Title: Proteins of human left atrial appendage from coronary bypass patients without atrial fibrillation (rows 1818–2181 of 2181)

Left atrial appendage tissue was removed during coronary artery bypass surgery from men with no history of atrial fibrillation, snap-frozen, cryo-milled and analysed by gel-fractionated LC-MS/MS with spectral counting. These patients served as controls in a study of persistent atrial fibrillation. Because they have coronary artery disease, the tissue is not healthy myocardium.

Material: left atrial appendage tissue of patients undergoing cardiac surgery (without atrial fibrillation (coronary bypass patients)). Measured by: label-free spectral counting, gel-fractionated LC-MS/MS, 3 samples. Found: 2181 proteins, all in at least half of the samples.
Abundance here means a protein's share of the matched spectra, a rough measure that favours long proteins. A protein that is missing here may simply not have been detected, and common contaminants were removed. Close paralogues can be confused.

Gene	Protein name	Amount (ppm)
RAB3A	Ras-related protein Rab-3A	36
MRPS33	Small ribosomal subunit protein mS33	36
VPS29	Vacuolar protein sorting-associated protein 29	36
PSPC1	Paraspeckle component 1	36
MRPS9	Small ribosomal subunit protein uS9m	36
VPS4A/FIGNL1	Vacuolar protein sorting-associated protein 4A	36
MAPK14	Mitogen-activated protein kinase 14	36
SCRN2	Secernin-2	36
TBCEL	Tubulin-specific chaperone cofactor E-like protein	36
RPLP0/RPLP0P6	Large ribosomal subunit protein uL10	36
SMG1	Serine/threonine-protein kinase SMG1	36
DDOST	Dolichyl-diphosphooligosaccharide--protein glycosyltransferase 48 kDa subunit	36
AP1B1	AP-1 complex subunit beta-1	36
FDPS	Farnesyl pyrophosphate synthase	36
PRKAA2	5'-AMP-activated protein kinase catalytic subunit alpha-2	36
HNRNPH2	Heterogeneous nuclear ribonucleoprotein H2	36
DMPK	Myotonin-protein kinase	36
FUBP3	Far upstream element-binding protein 3	36
NUDT16	U8 snoRNA-decapping enzyme	36
IRGQ	Immunity-related GTPase family Q protein	36
ATP5MJ	ATP synthase F(0) complex subunit j, mitochondrial	36
MRPL43	Large ribosomal subunit protein mL43	36
VWA8	von Willebrand factor A domain-containing protein 8	36
NUP93	Nuclear pore complex protein Nup93	36
MRPS6	Small ribosomal subunit protein bS6m	36
SNAP23	Synaptosomal-associated protein 23	36
AASS	Alpha-aminoadipic semialdehyde synthase, mitochondrial	36
MAP1LC3A	Microtubule-associated protein 1 light chain 3 alpha	36
HMGB2	High mobility group protein B2	36
C8orf82	UPF0598 protein C8orf82	36
MRPL18	Large ribosomal subunit protein uL18m	36
RAD23A	UV excision repair protein RAD23 homolog A	36
MRPS15	Small ribosomal subunit protein uS15m	36
NUDCD2	NudC domain-containing protein 2	36
GBP1	Guanylate-binding protein 1	36
CAND2	Cullin-associated NEDD8-dissociated protein 2	36
MRPL1	Large ribosomal subunit protein uL1m	36
SPEN	Msx2-interacting protein	36
SDR39U1	Epimerase family protein SDR39U1	36
NTMT1	N-terminal Xaa-Pro-Lys N-methyltransferase 1	36
CUL3	Cullin-3	36
AMT	Aminomethyltransferase, mitochondrial	36
GK/GK3	Glycerol kinase	36
STT3B	Dolichyl-diphosphooligosaccharide--protein glycosyltransferase subunit STT3B	36
TMEM109	Voltage-gated monoatomic cation channel TMEM109	36
PDE12	2',5'-phosphodiesterase 12	36
MRPL14	Large ribosomal subunit protein uL14m	36
PLN	Phospholamban	36
MYO18B	Unconventional myosin-XVIIIb	36
HSPA12B	Heat shock 70 kDa protein 12B	36
CTPS1	CTP synthase 1	35
GHITM	Growth hormone-inducible transmembrane protein	35
IGLV3-25	Immunoglobulin lambda variable 3-25	31
CD163	Scavenger receptor cysteine-rich type 1 protein M130	31
S100A11	Protein S100-A11	31
CLYBL	Citramalyl-CoA lyase, mitochondrial	31
ABCA8	ABC-type organic anion transporter ABCA8	31
EIF3E	Eukaryotic translation initiation factor 3 subunit E	31
SDCBP	Syntenin-1	31
NRP1	Neuropilin-1	31
SPATS2L	SPATS2-like protein	31
MYO1D	Unconventional myosin-Id	30
CLTA	Clathrin light chain A	30
RPS27	Small ribosomal subunit protein eS27	30
MCU	Calcium uniporter protein, mitochondrial	30
MRPS31	Small ribosomal subunit protein mS31	30
DAD1	Dolichyl-diphosphooligosaccharide--protein glycosyltransferase subunit DAD1	30
RCN1	Reticulocalbin-1	30
ANK1	Ankyrin-1	30
BZW2	eIF5-mimic protein 1	30
PLA2G2A	Phospholipase A2, membrane associated	30
FGL2	Fibroleukin	30
UPF1	Regulator of nonsense transcripts 1	30
HNRNPF	Heterogeneous nuclear ribonucleoprotein F	30
CYGB	Cytoglobin	30
NUCB2	Nucleobindin-2	30
ATP1B3	Sodium/potassium-transporting ATPase subunit beta-3	30
ERLIN2	Erlin-2	30
C1RL	Complement C1r subcomponent-like protein	30
RBBP9	Serine hydrolase RBBP9	30
IGKV4-1	Immunoglobulin kappa variable 4-1	30
LMAN2	Vesicular integral-membrane protein VIP36	30
HEXA	Beta-hexosaminidase subunit alpha	30
CHCHD4	Mitochondrial intermembrane space import and assembly protein 40	30
OSTF1	Osteoclast-stimulating factor 1	30
M6PR	Cation-dependent mannose-6-phosphate receptor	30
STMN1/STMN2	Stathmin	30
RABGEF1	Rab5 GDP/GTP exchange factor	30
AIMP2	Aminoacyl tRNA synthase complex-interacting multifunctional protein 2	30
CNPY2	Protein canopy homolog 2	30
PDXK	Pyridoxal kinase	30
SBDS	Ribosome maturation protein SBDS	30
UQCC1	Ubiquinol-cytochrome c reductase complex assembly factor 1	30
TRIM25	E3 ubiquitin/ISG15 ligase TRIM25	30
GIMAP8	GTPase IMAP family member 8	30
LYN	Tyrosine-protein kinase Lyn	30
NUDT14	Uridine diphosphate glucose pyrophosphatase NUDT14	30
HLA-B	HLA class I histocompatibility antigen, B alpha chain	30
NPC2	NPC intracellular cholesterol transporter 2	30
TIMP2	Metalloproteinase inhibitor 2	30
NAGK	N-acetyl-D-glucosamine kinase	30
RAB23	Ras-related protein Rab-23	30
ERLEC1	Endoplasmic reticulum lectin 1	30
SRP14	Signal recognition particle 14 kDa protein	30
XPNPEP3	Xaa-Pro aminopeptidase 3	30
DDI2	Protein DDI1 homolog 2	30
NCDN	Neurochondrin	30
SNCG	Gamma-synuclein	30
YAP1	Transcriptional coactivator YAP1	30
UBXN4	UBX domain-containing protein 4	30
PPP3CA/PPP3CC	Protein phosphatase 3 catalytic subunit alpha	30
FHIT	Bis(5'-adenosyl)-triphosphatase	30
VBP1	Prefoldin subunit 3	30
SNX9	Sorting nexin-9	30
MYOC	Myocilin	30
TUBA1C	Tubulin alpha-1C chain	30
HTRA1	Serine protease HTRA1	30
TBL2	Transducin beta-like protein 2	30
EIF2B3	Translation initiation factor eIF2B subunit gamma	30
PTGR3	Prostaglandin reductase 3	30
RAB2B	Ras-related protein Rab-2B	30
ATP6V0A1	V-type proton ATPase 116 kDa subunit a 1	30
CD109	CD109 antigen	30
TMEM245	Transmembrane protein 245	30
SPARCL1	SPARC-like protein 1	30
DTD1	D-aminoacyl-tRNA deacylase 1	30
TNIK	TRAF2 and NCK-interacting protein kinase	30
CHMP4B	Charged multivesicular body protein 4b	30
ATL2	Atlastin-2	30
NT5C2	Cytosolic purine 5'-nucleotidase	30
EIF4E	Eukaryotic translation initiation factor 4E	30
RPL35A	Large ribosomal subunit protein eL33	30
TWF2	Twinfilin-2	30
CHCHD6	MICOS complex subunit MIC25	30
RAB8A	Ras-related protein Rab-8A	30
PCYT1A	Choline-phosphate cytidylyltransferase A	30
NAA50	N-alpha-acetyltransferase 50	30
BAK1	Bcl-2 homologous antagonist/killer	30
GART	Trifunctional purine biosynthetic protein adenosine-3	30
MAVS	Mitochondrial antiviral-signaling protein	30
ALDH18A1	Delta-1-pyrroline-5-carboxylate synthase	30
AP3D1	AP-3 complex subunit delta-1	30
RNMT	mRNA cap guanine-N(7) methyltransferase	30
GALT	Galactose-1-phosphate uridylyltransferase	30
HSCB	Iron-sulfur cluster co-chaperone protein HscB	30
VPS25	Vacuolar protein-sorting-associated protein 25	30
COPZ2	Coatomer subunit zeta-2	30
SPRYD4	SPRY domain-containing protein 4	30
STAMBP	STAM-binding protein	30
THAP4	Peroxynitrite isomerase THAP4	30
RPS9	Small ribosomal subunit protein uS4	30
PPOX	Protoporphyrinogen oxidase	30
CES2/CES4A/ACHE	Cocaine esterase	30
MAGOH/MAGOHB	Protein mago nashi homolog	30
ELAVL1/ELAVL2/ELAVL4	ELAV-like protein 1	30
COPS6	COP9 signalosome complex subunit 6	30
NAXD	ATP-dependent (S)-NAD(P)H-hydrate dehydratase	30
RIDA	2-iminobutanoate/2-iminopropanoate deaminase	30
CNRIP1	CB1 cannabinoid receptor-interacting protein 1	30
LRRC57	Leucine-rich repeat-containing protein 57	30
NPEPL1	Probable aminopeptidase NPEPL1	30
PHKB	Phosphorylase b kinase regulatory subunit beta	30
ARL8A	ADP-ribosylation factor-like protein 8A	30
SSR4	Translocon-associated protein subunit delta	30
MRPS27	Small ribosomal subunit protein mS27	30
OPA3	Optic atrophy 3 protein	30
KPNA3	Importin subunit alpha-4	30
LRRC20	Leucine-rich repeat-containing protein 20	30
CMC2	COX assembly mitochondrial protein 2 homolog	30
CISD3	CDGSH iron-sulfur domain-containing protein 3, mitochondrial	30
AGPS	Alkyldihydroxyacetonephosphate synthase, peroxisomal	30
FLII	Protein flightless-1 homolog	30
TMEM11	Transmembrane protein 11, mitochondrial	30
OVCA2	Esterase OVCA2	30
LIMCH1	LIM and calponin homology domains-containing protein 1	30
TAPBP	Tapasin	30
OBSL1	Obscurin-like protein 1	30
NMT1	Glycylpeptide N-tetradecanoyltransferase 1	30
GOLIM4	Golgi integral membrane protein 4	30
NMNAT3	Nicotinamide/nicotinic acid mononucleotide adenylyltransferase 3	30
SELENOW	Selenoprotein W	30
RPS7	Small ribosomal subunit protein eS7	30
RAB13	Ras-related protein Rab-13	30
EPN2	Epsin-2	30
PLIN1	Perilipin-1	30
SMC1A	Structural maintenance of chromosomes protein 1A	30
EFTUD2	116 kDa U5 small nuclear ribonucleoprotein component	30
STYXL2	Serine/threonine/tyrosine-interacting-like protein 2	30
MRPL49	Large ribosomal subunit protein mL49	30
SMTN	Smoothelin	30
GAP43	Neuromodulin	30
NT5C1A	Cytosolic 5'-nucleotidase 1A	30
ALDH1L1/ALDH1L2	Cytosolic 10-formyltetrahydrofolate dehydrogenase	30
DMAC1	Distal membrane-arm assembly complex protein 1	30
RBP1	Retinol-binding protein 1	29
HLA-DRB1	HLA class II histocompatibility antigen, DRB1 beta chain	24
NNMT	Nicotinamide N-methyltransferase	24
CFI	Complement factor I	24
APOL2	Apolipoprotein L2	24
CBR3	Carbonyl reductase [NADPH] 3	24
SFXN3	Sideroflexin-3	24
AKAP9	A-kinase anchor protein 9	24
USP7	Ubiquitin carboxyl-terminal hydrolase 7	24
TMT1B	Thiol S-methyltransferase TMT1B	24
DMTN	Dematin	24
PHYHD1	Phytanoyl-CoA dioxygenase domain-containing protein 1	24
IGLV1-47	Immunoglobulin lambda variable 1-47	24
SF1	Splicing factor 1	24
ECM1	Extracellular matrix protein 1	24
PML	Protein PML	24
EMC1	ER membrane protein complex subunit 1	24
PGAM5	Serine/threonine-protein phosphatase PGAM5, mitochondrial	24
PLXNA2	Plexin-A2	24
SCRN3	Secernin-3	24
ACTBL2	Beta-actin-like protein 2	24
FAM98B	Protein FAM98B	24
NIBAN2	Protein Niban 2	24
ARPC5L	Actin-related protein 2/3 complex subunit 5-like protein	24
TANGO2	Transport and Golgi organization protein 2 homolog	24
RPL37A	Large ribosomal subunit protein eL43	24
DDRGK1	DDRGK domain-containing protein 1	24
ABCB7	Iron-sulfur clusters transporter ABCB7, mitochondrial	24
CSNK2B	Casein kinase II subunit beta	24
P4HA2	Prolyl 4-hydroxylase subunit alpha-2	24
EOGT	EGF domain-specific O-linked N-acetylglucosamine transferase	24
SDHAF1	Succinate dehydrogenase assembly factor 1, mitochondrial	24
PPT1	Palmitoyl-protein thioesterase 1	24
PDK3	[Pyruvate dehydrogenase (acetyl-transferring)] kinase isozyme 3, mitochondrial	24
RAB9A	Ras-related protein Rab-9A	24
TUBA1A	Tubulin alpha-1A chain	24
ABRAXAS2	BRISC complex subunit Abraxas 2	24
SNX18	Sorting nexin-18	24
DYNLT1	Dynein light chain Tctex-type 1	24
DEK	Protein DEK	24
GARS1	Glycine--tRNA ligase	24
LANCL2	LanC-like protein 2	24
PRNP	Major prion protein	24
CARM1	Histone-arginine methyltransferase CARM1	24
CAB39	Calcium-binding protein 39	24
PEA15	Astrocytic phosphoprotein PEA-15	24
EPB41	Protein 4.1	24
MMGT1	ER membrane protein complex subunit 5	24
TBC1D17	TBC1 domain family member 17	24
SNRPD2	Small nuclear ribonucleoprotein Sm D2	24
THRAP3	Thyroid hormone receptor-associated protein 3	24
RHOT1	Mitochondrial Rho GTPase 1	24
CTSG	Cathepsin G	24
CBX1	Chromobox protein homolog 1	24
SORBS3	Vinexin	24
CUL2	Cullin-2	24
CPE	Carboxypeptidase E	24
CTBP1/CTBP2	C-terminal-binding protein 1	24
BIN1	Myc box-dependent-interacting protein 1	24
MRPS18B	Small ribosomal subunit protein mS40	24
FN3KRP	Ketosamine-3-kinase	24
ROCK2	Rho-associated protein kinase 2	24
CPSF7	Cleavage and polyadenylation specificity factor subunit 7	24
CC2D1A	Coiled-coil and C2 domain-containing protein 1A	24
CMC4	Cx9C motif-containing protein 4	24
EIF3I	Eukaryotic translation initiation factor 3 subunit I	24
CCDC50	Coiled-coil domain-containing protein 50	24
ECSIT	Evolutionarily conserved signaling intermediate in Toll pathway, mitochondrial	24
MIEN1	Migration and invasion enhancer 1	24
MGST2	Microsomal glutathione S-transferase 2	24
RAB4B	Ras-related protein Rab-4B	24
MT-ND5	NADH-ubiquinone oxidoreductase chain 5	24
AP1M1/AP1M2	AP-1 complex subunit mu-1	24
PAFAH1B2	Platelet-activating factor acetylhydrolase IB subunit alpha2	24
PAWR	PRKC apoptosis WT1 regulator protein	24
PSIP1	PC4 and SFRS1-interacting protein	24
CD14	Monocyte differentiation antigen CD14	24
MRPS16	Small ribosomal subunit protein bS16m	24
RPL14	Large ribosomal subunit protein eL14	24
AKT2	RAC-beta serine/threonine-protein kinase	24
RAE1	mRNA export factor RAE1	24
TOR1AIP2	Torsin-1A-interacting protein 2	24
SELENOS	Selenoprotein S	24
ME3	NADP-dependent malic enzyme, mitochondrial	24
PDXP	Chronophin	24
AKR1C3	Aldo-keto reductase family 1 member C3	24
PUDP	Pseudouridine-5'-phosphatase	24
DAPK3	Death-associated protein kinase 3	24
SDF2L1	Stromal cell-derived factor 2-like protein 1	24
CCDC90B	Coiled-coil domain-containing protein 90B, mitochondrial	24
SLK	STE20-like serine/threonine-protein kinase	24
ADHFE1	Hydroxyacid-oxoacid transhydrogenase, mitochondrial	24
LRRC14B	Leucine-rich repeat-containing protein 14B	24
FILIP1L	Filamin A-interacting protein 1-like	24
ISLR	Immunoglobulin superfamily containing leucine-rich repeat protein	24
GSK3B	Glycogen synthase kinase-3 beta	24
PAICS	Bifunctional phosphoribosylaminoimidazole carboxylase/phosphoribosylaminoimidazole succinocarboxamide synthetase	24
GLRX3	Glutaredoxin-3	24
ILF2	Interleukin enhancer-binding factor 2	24
ABCF1	ATP-binding cassette sub-family F member 1	24
CD99	CD99 antigen	24
DAP3	Small ribosomal subunit protein mS29	24
GATD1	Glutamine amidotransferase-like class 1 domain-containing protein 1	24
DCTD	Deoxycytidylate deaminase	24
AUH	Methylglutaconyl-CoA hydratase, mitochondrial	24
MRPL40	Large ribosomal subunit protein mL40	24
SLPI	Antileukoproteinase	24
PON2	Serum paraoxonase/arylesterase 2	24
BST2	Bone marrow stromal antigen 2	24
SYPL1	Synaptophysin-like protein 1	24
RAB6B/RAB6C	Ras-related protein Rab-6B	24
PSMD8	26S proteasome non-ATPase regulatory subunit 8	24
TMEM30A/TMEM30B	Cell cycle control protein 50A	24
ACYP1	Acylphosphatase-1	24
CHMP6	Charged multivesicular body protein 6	24
GPX8	Probable glutathione peroxidase 8	24
MRPL46	Large ribosomal subunit protein mL46	24
ARMC1	Armadillo repeat-containing protein 1	24
SPRYD7	SPRY domain-containing protein 7	24
CSPG4	Chondroitin sulfate proteoglycan 4	24
MTIF3	Translation initiation factor IF-3, mitochondrial	24
PHKA1	Phosphorylase b kinase regulatory subunit alpha, skeletal muscle isoform	24
HCCS	Holocytochrome c-type synthase	24
EEF1B2	Elongation factor 1-beta	24
SCAMP3	Secretory carrier-associated membrane protein 3	24
SH3RF2	E3 ubiquitin-protein ligase SH3RF2	24
ANGPTL2	Angiopoietin-related protein 2	24
MRPS35	Small ribosomal subunit protein mS35	24
ASL	Argininosuccinate lyase	24
SEL1L	Protein sel-1 homolog 1	24
IPO7/IPO8	Importin-7	24
CYBRD1	Plasma membrane ascorbate-dependent reductase CYBRD1	24
ATP2B4	Plasma membrane calcium-transporting ATPase 4	24
ATXN10	Ataxin-10	24
MRPL47	Large ribosomal subunit protein uL29m	24
EEFSEC	Selenocysteine-specific elongation factor	24
TAF15	TATA-binding protein-associated factor 2N	24
RBM39	RNA-binding protein 39	24
SRXN1	Sulfiredoxin-1	24
CD93/PCSK1N	Complement component C1q receptor	24
SNX6/SNX32	Sorting nexin-6	24
TRAPPC3	Trafficking protein particle complex subunit 3	24
NUDT21	Cleavage and polyadenylation specificity factor subunit 5	24
FGF12/FGF14	Fibroblast growth factor 12	24
WASF2	Actin-binding protein WASF2	24
ZNF512	Zinc finger protein 512	24
MAN2C1	Alpha-mannosidase 2C1	24
NRBP1	Nuclear receptor-binding protein	24
MDP1	Magnesium-dependent phosphatase 1	24
NDUFA1	NADH dehydrogenase [ubiquinone] 1 alpha subcomplex subunit 1	24
MRPL17	Large ribosomal subunit protein bL17m	24
CMAS	N-acylneuraminate cytidylyltransferase	24
SLC35A4	SLC35A4 upstream open reading frame protein	24
YME1L1	ATP-dependent zinc metalloprotease YME1L1	24
SMS	Spermine synthase	24
SF3B2	Splicing factor 3B subunit 2	24
RPL9	Large ribosomal subunit protein uL6	24
YKT6	Synaptobrevin homolog YKT6	24
QKI	KH domain-containing RNA-binding protein QKI	24
UBE2M	NEDD8-conjugating enzyme Ubc12	24
DCAF8	DDB1- and CUL4-associated factor 8	24
IGFBP7	Insulin-like growth factor-binding protein 7	24
RPL7	Large ribosomal subunit protein uL30	24
SCO1	Protein SCO1 homolog, mitochondrial	24
AGO2	Protein argonaute-2	24
KLC4	Kinesin light chain 4	24
TIMM22	Mitochondrial import inner membrane translocase subunit Tim22	24
SLC30A9	Proton-coupled zinc antiporter SLC30A9, mitochondrial	24
MECR	Enoyl-[acyl-carrier-protein] reductase, mitochondrial	24
FAM98A	Protein FAM98A	24